Title: Faecal proteome of mice on a high-fat versus control diet

Faeces were compared between mice fed a high-fat diet and mice fed a control diet. Proteins were identified against mouse sequences plus a set of bacterial glycosyl hydrolases involved in mucin-glycan degradation, so the data mainly reflect host proteins shed into the gut lumen.

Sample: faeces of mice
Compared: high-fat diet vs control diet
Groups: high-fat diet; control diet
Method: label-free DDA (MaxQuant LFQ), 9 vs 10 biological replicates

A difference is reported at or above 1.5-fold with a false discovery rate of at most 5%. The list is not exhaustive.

Of 172 proteins compared, 32 were higher and 27 lower in “high-fat diet” than in “control diet”.

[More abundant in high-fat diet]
Symbol	Protein	Fold
Ace	Angiotensin-converting enzyme	47x
Prss2	Anionic trypsin-2	27x
Sod1	Superoxide dismutase [Cu-Zn]	14x
Pepd	Xaa-Pro dipeptidase	13x
Adh6a	Alcohol dehydrogenase 6A (class V)	6.8x
Try5	Trypsin-5	5.4x
Ace2	Angiotensin-converting enzyme 2	5.3x
Naaladl1	Aminopeptidase NAALADL1	4.4x
Klk1	Kallikrein-1	4.1x
Cela3b	Chymotrypsin-like elastase family member 3B	4x
Lap3	Cytosol aminopeptidase	4x
Cpb1	Carboxypeptidase B	3.8x
Spink1	Serine protease inhibitor Kazal-type 1	3.7x
Anpep	Aminopeptidase N	3.7x
Dmbt1	Scavenger receptor cysteine-rich domain-containing protein DMBT1	3.3x
Tff2	Trefoil factor 2	3x
Susd2	Sushi domain-containing protein 2	3x
Chia	Acidic mammalian chitinase	2.8x
Cdhr5	Cadherin-related family member 5	2.8x
Igkv9-120	Immunoglobulin kappa chain variable 9-120	2.7x
Mep1b	Meprin A subunit beta	2.6x
Iap	Intestinal-type alkaline phosphatase	2.5x
Igkc	Immunoglobulin kappa constant	2.4x
Ctsb	Cathepsin B	2.3x
Flnb	Filamin-B	2.3x
Ighv1-26	Ig heavy chain V region AC38 205.12	2.2x
Calm3/Calm2/Calm1	Calmodulin-3	2.2x
Alpi	Alkaline phosphatase	2x
Gp2	Pancreatic secretory granule membrane major glycoprotein GP2	2x
Gpa33	Cell surface A33 antigen	1.9x
Igha	Ig alpha chain C region	1.9x
Selenbp1/Selenbp2	Methanethiol oxidase	1.9x

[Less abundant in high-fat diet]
Gene	Description	Matched species	Fold
Actg1	Actin, cytoplasmic 2	Mus musculus	11x
Alb	Albumin	Mus musculus	7.1x
Itln1/Itln1b	Intelectin-1a	Mus musculus	6.5x
Mptx2	Pentraxin family member	Mus musculus	6.5x
tuf	Elongation factor Tu	Mycoplasmopsis canis	5.5x
Anxa13	Annexin A13	Mus musculus	4.2x
Lct	Lactase/phlorizin hydrolase	Mus musculus	4.1x
Cela2a	Chymotrypsin-like elastase family member 2A	Mus musculus	3.7x
Q91V76	Ester hydrolase C11orf54 homolog	Mus musculus	3.7x
Ldha	L-lactate dehydrogenase A chain	Mus musculus	3.6x
Anxa4	Annexin A4	Mus musculus	3.5x
Vil1	Villin-1	Mus musculus	3.4x
Defa20	Alpha-defensin 20	Mus musculus	3.1x
A0A7L7VQI0			3.1x
Lypd8l	EP1	Mus musculus	2.7x
Mdh2	Malate dehydrogenase, mitochondrial	Mus musculus	2.7x
Pla2g1b	Phospholipase A2	Mus musculus	2.5x
Ctrb1	Chymotrypsinogen B	Mus musculus	2.3x
Smpdl3b	Acid sphingomyelinase-like phosphodiesterase 3b	Mus musculus	2.3x
Pnliprp2	Pancreatic lipase-related protein 2	Mus musculus	2.3x
Cela1	Chymotrypsin-like elastase family member 1	Mus musculus	2.2x
Ckmt1	Creatine kinase U-type, mitochondrial	Mus musculus	2.1x
Gmds	GDP-mannose 4,6 dehydratase	Mus musculus	1.9x
Muc2	Mucin-2	Mus musculus	1.8x
Clca4b	Chloride channel accessory 4B	Mus musculus	1.7x
Lgals3bp	Galectin-3-binding protein	Mus musculus	1.6x
Clca4a	Calcium-activated chloride channel regulator 4A	Mus musculus	1.5x

Proteins of protein digestion are higher on the high-fat diet, including Ace, Ace2, Anpep, Lap3, Mep1b, Prss2, Try5 and Cpb1. Some other pancreatic enzymes (Cela2a, Ctrb1, Pla2g1b, Pnliprp2) are lower, as are actin, albumin, intelectin-1 and lactase. The two diets differ in overall composition and not only in fat, so not every change can be attributed to fat alone.